# Drosophila melanogaster B52 – Serine-arginine protein 55 [P26686]

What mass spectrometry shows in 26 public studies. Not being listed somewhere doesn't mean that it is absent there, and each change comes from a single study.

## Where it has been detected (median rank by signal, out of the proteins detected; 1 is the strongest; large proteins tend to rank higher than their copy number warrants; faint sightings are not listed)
* S2 cells (Drosophila melanogaster with Cricket paralysis virus): no. 160 of 1400 (1 study)
* S2 cells: no. 160 of 1400 (1 study)
* head: no. 400 of 4600 (4 studies, 140 to 980)
* larva: no. 460 of 5100 (2 studies, 440 to 490)
* prepupa: no. 540 of 6900 (1 study)
* testis: no. 670 of 5700 (1 study)
* S2R+ cells: no. 630 of 4200 (1 study)
* male accessory gland: no. 440 of 1500 (1 study)
* whole body: no. 700 of 3100 (3 studies, 650 to 1100)
* preblastoderm embryo extract: no. 700 of 2500 (1 study)
* embryo: no. 690 of 1600 (1 study)
* midgut: no. 800 of 1900 (2 studies, 690 to 910)
* flight muscle: no. 920 of 2200 (1 study)
* female reproductive tract: no. 960 of 1700 (1 study)

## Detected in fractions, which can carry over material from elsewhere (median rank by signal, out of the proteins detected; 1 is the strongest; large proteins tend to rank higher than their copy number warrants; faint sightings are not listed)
* L2-4 cells, final pellet: no. 9 of 3300 (1 study)
* embryo, nucleus: no. 56 of 3600 (1 study)
* L2-4 cells, membranes: no. 180 of 3900 (1 study)
* L2-4 cells, chromatin: no. 180 of 3400 (1 study)
* L2-4 cells, soluble nuclear extract: no. 200 of 3800 (1 study)
* L2-4 cells, cytoplasm: no. 250 of 3300 (1 study)
* ovarian somatic cells, chromatin: no. 120 of 690 (1 study)
* brain, mitochondria: no. 200 of 2000 (1 study)
* S2 cells, lipid droplets: no. 320 of 4100 (1 study)
* embryo, nuclear matrix: no. 240 of 1300 (1 study)
* Kc167 cells, nucleus: no. 590 of 3600 (1 study)

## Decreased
* dissected guts of adult female Drosophila melanogaster; P. entomophila infection (16 h) vs uninfected: 1.5× (n=5)

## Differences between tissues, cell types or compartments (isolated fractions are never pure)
* Drosophila melanogaster; jump muscle vs flight muscle: 1.6× higher (n=2)